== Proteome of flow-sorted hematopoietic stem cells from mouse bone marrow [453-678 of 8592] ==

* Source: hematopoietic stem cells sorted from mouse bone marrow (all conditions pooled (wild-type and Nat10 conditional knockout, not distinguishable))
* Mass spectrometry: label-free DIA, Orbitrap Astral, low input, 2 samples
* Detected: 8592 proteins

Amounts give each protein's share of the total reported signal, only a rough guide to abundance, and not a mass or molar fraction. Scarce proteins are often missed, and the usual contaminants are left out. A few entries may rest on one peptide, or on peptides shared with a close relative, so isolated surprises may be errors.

Arhgdia (Rho GDP-dissociation inhibitor 1): 0.043%; Fkbp4 (Peptidyl-prolyl cis-trans isomerase FKBP4): 0.043%; Eif3l (Eukaryotic translation initiation factor 3 subunit L): 0.043%; Ap2b1 (AP-2 complex subunit beta): 0.043%; Parp1 (Poly [ADP-ribose] polymerase 1): 0.043%; Sacm1l (Phosphatidylinositol-3-phosphatase SAC1): 0.042%; Cpq (Carboxypeptidase Q): 0.042%; Magoh (Protein mago nashi homolog): 0.042%; Spcs2 (Signal peptidase complex subunit 2): 0.042%; Etfdh (Electron transfer flavoprotein-ubiquinone oxidoreductase, mitochondrial): 0.042%; Capg (Macrophage-capping protein): 0.042%; Tm9sf2 (Transmembrane 9 superfamily member 2): 0.042%.
Rpl31 (Large ribosomal subunit protein eL31): 0.042%; Sarnp (SAP domain-containing ribonucleoprotein): 0.042%; Rbm3 (RNA-binding protein 3): 0.042%; Tap1 (Antigen peptide transporter 1): 0.042%; Pygl (Glycogen phosphorylase, liver form): 0.042%; Acaa2 (3-ketoacyl-CoA thiolase, mitochondrial): 0.042%; Pfas (Phosphoribosylformylglycinamidine synthase): 0.042%; Rpl36a (Large ribosomal subunit protein eL42): 0.042%; Hnrnpdl (Heterogeneous nuclear ribonucleoprotein D-like): 0.042%; Srrt (Serrate RNA effector molecule homolog): 0.042%; Hmgb3 (High mobility group protein B3): 0.042%; Idh1 (Isocitrate dehydrogenase [NADP] cytoplasmic): 0.042%.
Uqcrc2 (Cytochrome b-c1 complex subunit 2, mitochondrial): 0.042%; Ube2i (SUMO-conjugating enzyme UBC9): 0.042%; Rpl5 (Large ribosomal subunit protein uL18): 0.041%; Bub3 (Mitotic checkpoint protein BUB3): 0.041%; Pnn (Pinin): 0.041%; Txndc12 (Thioredoxin domain-containing protein 12): 0.041%; Rab1a (Ras-related protein Rab-1A): 0.041%; Mndal (Myeloid cell nuclear differentiation antigen-like protein): 0.041%; Naga (Alpha-N-acetylgalactosaminidase): 0.041%; Mcm4 (DNA replication licensing factor MCM4): 0.041%; Cnpy2 (Protein canopy homolog 2): 0.041%; Vars1 (Valine--tRNA ligase): 0.041%.
Tmod3 (Tropomodulin-3): 0.041%; Ptpa (Serine/threonine-protein phosphatase 2A activator): 0.041%; Cntn4 (Contactin-4): 0.041%; Ap2s1 (AP-2 complex subunit sigma): 0.041%; Acads (Short-chain specific acyl-CoA dehydrogenase, mitochondrial): 0.041%; Eif4h (Eukaryotic translation initiation factor 4H): 0.04%; Stat1 (Signal transducer and activator of transcription 1): 0.04%; Arpc1b (Actin-related protein 2/3 complex subunit 1B): 0.04%; Glb1 (Beta-galactosidase): 0.04%; Rpn2 (Dolichyl-diphosphooligosaccharide--protein glycosyltransferase subunit 2): 0.04%; Eif3c (Eukaryotic translation initiation factor 3 subunit C): 0.04%; Lrrc59 (Leucine-rich repeat-containing protein 59): 0.04%.
Actr3 (Actin-related protein 3): 0.04%; Mcm7 (DNA replication licensing factor MCM7): 0.04%; Pls3 (Plastin-3): 0.04%; Atp6v0d1 (V-type proton ATPase subunit d 1): 0.04%; Alyref (THO complex subunit 4): 0.04%; Hsd17b12 (Very-long-chain 3-oxoacyl-CoA reductase): 0.04%; Aldh6a1 (Methylmalonate-semialdehyde/malonate-semialdehyde dehydrogenase [acylating], mitochondrial): 0.04%; Ranbp2 (E3 SUMO-protein ligase RanBP2): 0.04%; Anxa7 (Annexin A7): 0.04%; Baz1b (Tyrosine-protein kinase BAZ1B): 0.04%; Nudc (Nuclear migration protein nudC): 0.04%; Dstn (Destrin): 0.04%.
Sun2 (SUN domain-containing protein 2): 0.04%; Itgb1 (Integrin beta-1): 0.04%; Septin9 (Septin-9): 0.039%; Col1a1 (Collagen alpha-1(I) chain): 0.039%; Nsfl1c (NSFL1 cofactor p47): 0.039%; Tomm40 (Mitochondrial import receptor subunit TOM40 homolog): 0.039%; Park7 (Parkinson disease protein 7 homolog): 0.039%; Tomm70 (Mitochondrial import receptor subunit TOM70): 0.039%; Cisd2 (CDGSH iron-sulfur domain-containing protein 2): 0.039%; Rps27 (Small ribosomal subunit protein eS27): 0.039%; Slc25a12 (Electrogenic aspartate/glutamate antiporter SLC25A12, mitochondrial): 0.039%; Itgb3 (Integrin beta-3): 0.039%.
Mpo (Myeloperoxidase): 0.039%; Copa (Coatomer subunit alpha): 0.039%; Gsto1 (Glutathione S-transferase omega-1): 0.039%; C1qbp (Complement component 1 Q subcomponent-binding protein, mitochondrial): 0.039%; Dync1h1 (Cytoplasmic dynein 1 heavy chain 1): 0.039%; Aldh18a1 (Delta-1-pyrroline-5-carboxylate synthase): 0.039%; Arcn1 (Coatomer subunit delta): 0.039%; Ppp1cc (Serine/threonine-protein phosphatase PP1-gamma catalytic subunit): 0.039%; Sptan1 (Spectrin alpha chain, non-erythrocytic 1): 0.039%; Macroh2a2 (Core histone macro-H2A.2): 0.038%; Rpl21 (Large ribosomal subunit protein eL21): 0.038%; Tap2 (Antigen peptide transporter 2): 0.038%.
Acot1 (Acyl-coenzyme A thioesterase 1): 0.038%; Rangap1 (Ran GTPase-activating protein 1): 0.038%; Asah1 (Acid ceramidase): 0.038%; Cpsf6 (Cleavage and polyadenylation specificity factor subunit 6): 0.038%; Srsf6 (Serine/arginine-rich splicing factor 6): 0.038%; Atp1a3 (Sodium/potassium-transporting ATPase subunit alpha-3): 0.038%; Rtcb (RNA-splicing ligase RtcB homolog): 0.038%; Ahsa1 (Activator of 90 kDa heat shock protein ATPase homolog 1): 0.038%; Plec (Plectin): 0.038%; Phf5a (PHD finger-like domain-containing protein 5A): 0.038%; Ranbp1 (Ran-specific GTPase-activating protein): 0.038%; Srsf4 (Serine/arginine-rich splicing factor 4): 0.038%.
Ndufa13 (NADH dehydrogenase [ubiquinone] 1 alpha subcomplex subunit 13): 0.038%; Hnrnpa0 (Heterogeneous nuclear ribonucleoprotein A0): 0.038%; Actl6a (Actin-like protein 6A): 0.038%; Rpl24 (Large ribosomal subunit protein eL24): 0.038%; Ilf2 (Interleukin enhancer-binding factor 2): 0.038%; Lman2 (Vesicular integral-membrane protein VIP36): 0.038%; Stab2 (Stabilin-2): 0.038%; Tcof1 (Treacle protein): 0.037%; Atp6v1b2 (V-type proton ATPase subunit B, brain isoform): 0.037%; Acot7 (Cytosolic acyl coenzyme A thioester hydrolase): 0.037%; Tubb1 (Tubulin beta-1 chain): 0.037%; Uqcrc1 (Cytochrome b-c1 complex subunit 1, mitochondrial): 0.037%.
Actn4 (Alpha-actinin-4): 0.037%; Ak3 (GTP:AMP phosphotransferase AK3, mitochondrial): 0.037%; Eci1 (Enoyl-CoA delta isomerase 1, mitochondrial): 0.037%; Anp32a (Acidic leucine-rich nuclear phosphoprotein 32 family member A): 0.037%; Mrpl12 (Large ribosomal subunit protein bL12m): 0.037%; Hyou1 (Hypoxia up-regulated protein 1): 0.037%; Ptpn6 (Tyrosine-protein phosphatase non-receptor type 6): 0.037%; Ddx46 (Probable ATP-dependent RNA helicase DDX46): 0.037%; Smc3 (Structural maintenance of chromosomes protein 3): 0.037%; Ndufa10 (NADH dehydrogenase [ubiquinone] 1 alpha subcomplex subunit 10, mitochondrial): 0.037%; Ddx18 (ATP-dependent RNA helicase DDX18): 0.037%; Erlin2 (Erlin-2): 0.036%.
Iqgap1 (Ras GTPase-activating-like protein IQGAP1): 0.036%; Gsn (Gelsolin): 0.036%; Safb (Scaffold attachment factor B1): 0.036%; Calm1/Calm2/Calm3 (Calmodulin-1): 0.036%; Glyr1 (Cytokine-like nuclear factor N-PAC): 0.036%; Rps7 (Small ribosomal subunit protein eS7): 0.036%; Samm50 (Sorting and assembly machinery component 50 homolog): 0.036%; Blvra (Biliverdin reductase A): 0.036%; Erap1 (Endoplasmic reticulum aminopeptidase 1): 0.036%; Dnajb11 (DnaJ homolog subfamily B member 11): 0.036%; Nudt21 (Cleavage and polyadenylation specificity factor subunit 5): 0.036%; Rps27a (Ubiquitin-ribosomal protein eS31 fusion protein): 0.036%.
Pdcd4 (Programmed cell death protein 4): 0.036%; Impa1 (Inositol monophosphatase 1): 0.035%; Ndufs7 (NADH dehydrogenase [ubiquinone] iron-sulfur protein 7, mitochondrial): 0.035%; Pdhb (Pyruvate dehydrogenase E1 component subunit beta, mitochondrial): 0.035%; Bcap31 (B-cell receptor-associated protein 31): 0.035%; Atg9b (Autophagy-related protein 9B): 0.035%; Slc25a1 (Tricarboxylate transport protein, mitochondrial): 0.035%; Mcm6 (DNA replication licensing factor MCM6): 0.035%; Paics (Bifunctional phosphoribosylaminoimidazole carboxylase/phosphoribosylaminoimidazole succinocarboxamide synthetase): 0.035%; Akr1a1 (Aldo-keto reductase family 1 member A1): 0.035%; Tmx1 (Thioredoxin-related transmembrane protein 1): 0.035%; Napa (Alpha-soluble NSF attachment protein): 0.035%.
Cdc42 (Cell division control protein 42 homolog): 0.035%; Txnl1 (Thioredoxin-like protein 1): 0.035%; Ubtf (Nucleolar transcription factor 1): 0.035%; Vamp8 (Vesicle-associated membrane protein 8): 0.035%; Mta2 (Metastasis-associated protein MTA2): 0.034%; Sae1 (SUMO-activating enzyme subunit 1): 0.034%; Anxa11 (Annexin A11): 0.034%; Gar1 (H/ACA ribonucleoprotein complex subunit 1): 0.034%; Srsf5 (Serine/arginine-rich splicing factor 5): 0.034%; Ppp1ca (Serine/threonine-protein phosphatase PP1-alpha catalytic subunit): 0.034%; Rab10 (Ras-related protein Rab-10): 0.034%; Dnmt1 (DNA (cytosine-5)-methyltransferase 1): 0.034%.
Ccar2 (Cell cycle and apoptosis regulator protein 2): 0.034%; Atp5pd (ATP synthase peripheral stalk subunit d, mitochondrial): 0.034%; Cpa3 (Mast cell carboxypeptidase A): 0.034%, found in 1 of 2; Suclg1 (Succinate--CoA ligase [ADP/GDP-forming] subunit alpha, mitochondrial): 0.034%; Uqcrb (Cytochrome b-c1 complex subunit 7): 0.034%; Fkbp2 (Peptidyl-prolyl cis-trans isomerase FKBP2): 0.034%; Smarca4 (SWI/SNF-related matrix-associated actin-dependent regulator of chromatin subfamily A member 4): 0.034%; Sh3bgrl (Adapter Sh3bgrl): 0.034%; Cox7b (Cytochrome c oxidase subunit 7B, mitochondrial): 0.034%; Medag (Mesenteric estrogen-dependent adipogenesis protein): 0.034%; Tnpo1 (Transportin-1): 0.034%; Prpf40a (Pre-mRNA-processing factor 40 homolog A): 0.034%.
Caprin1 (Caprin-1): 0.034%; Mat2a (S-adenosylmethionine synthase isoform type-2): 0.034%; Pura (Transcriptional activator protein Pur-alpha): 0.033%; Ifi204 (Interferon-activable protein 204): 0.033%; Rad23b (UV excision repair protein RAD23 homolog B): 0.033%; Qdpr (Dihydropteridine reductase): 0.033%; Capza2 (F-actin-capping protein subunit alpha-2): 0.033%; Ctsc (Dipeptidyl peptidase 1): 0.033%; Usp5 (Ubiquitin carboxyl-terminal hydrolase 5): 0.033%; Naca (Nascent polypeptide-associated complex subunit alpha, muscle-specific form): 0.033%; Supt16h (FACT complex subunit SPT16): 0.033%; Prpf6 (Pre-mRNA-processing factor 6): 0.033%.
Ephx1 (Epoxide hydrolase 1): 0.033%; Ilf3 (Interleukin enhancer-binding factor 3): 0.033%; Mcm2 (DNA replication licensing factor MCM2): 0.033%; Pgrmc2 (Membrane-associated progesterone receptor component 2): 0.032%; Eif3f (Eukaryotic translation initiation factor 3 subunit F): 0.032%; Fga (Fibrinogen alpha chain): 0.032%; Eif2s1 (Eukaryotic translation initiation factor 2 subunit 1): 0.032%; Snrnp40 (U5 small nuclear ribonucleoprotein 40 kDa protein): 0.032%; Fkbp3 (Peptidyl-prolyl cis-trans isomerase FKBP3): 0.032%; Nup155 (Nuclear pore complex protein Nup155): 0.032%; Rab18 (Ras-related protein Rab-18): 0.032%; Selenon (Selenoprotein N): 0.032%.
Ppa1 (Inorganic pyrophosphatase): 0.032%; Psmd13 (26S proteasome non-ATPase regulatory subunit 13): 0.032%; Selenbp1 (Methanethiol oxidase): 0.032%; Sfxn3 (Sideroflexin-3): 0.032%; Ptbp3 (Polypyrimidine tract-binding protein 3): 0.032%; Timm9 (Mitochondrial import inner membrane translocase subunit Tim9): 0.032%; Ube2n (Ubiquitin-conjugating enzyme E2 N): 0.032%; Cat (Catalase): 0.032%; Snw1 (SNW domain-containing protein 1): 0.032%; Isoc1 (Isochorismatase domain-containing protein 1): 0.032%; Rars1 (Arginine--tRNA ligase, cytoplasmic): 0.032%; Cmpk2 (UMP-CMP kinase 2, mitochondrial): 0.031%.
Rbm39 (RNA-binding protein 39): 0.031%; Adss2 (Adenylosuccinate synthetase isozyme 2): 0.031%; Dynlrb1 (Dynein light chain roadblock-type 1): 0.031%; Rpl27 (Large ribosomal subunit protein eL27): 0.031%; Myl9 (Myosin regulatory light polypeptide 9): 0.031%; Eif3k (Eukaryotic translation initiation factor 3 subunit K): 0.031%; Uba2 (SUMO-activating enzyme subunit 2): 0.031%; Nedd4 (E3 ubiquitin-protein ligase NEDD4): 0.031%; Psmd3 (26S proteasome non-ATPase regulatory subunit 3): 0.031%; Sumo3 (Small ubiquitin-related modifier 3): 0.031%; Esyt1 (Extended synaptotagmin-1): 0.031%; Glo1 (Lactoylglutathione lyase): 0.031%.
Mecp2 (Methyl-CpG-binding protein 2): 0.031%; Slc25a13 (Electrogenic aspartate/glutamate antiporter SLC25A13, mitochondrial): 0.031%; Ndufs2 (NADH dehydrogenase [ubiquinone] iron-sulfur protein 2, mitochondrial): 0.031%; Arl8b (ADP-ribosylation factor-like protein 8B): 0.031%; Tmem33 (Transmembrane protein 33): 0.031%; Snrpc (U1 small nuclear ribonucleoprotein C): 0.031%; Hmgb2 (High mobility group protein B2): 0.031%; Tmed5 (Transmembrane emp24 domain-containing protein 5): 0.03%; Ganab (Neutral alpha-glucosidase AB): 0.03%; Oxct1 (Succinyl-CoA:3-ketoacid coenzyme A transferase 1, mitochondrial): 0.03%.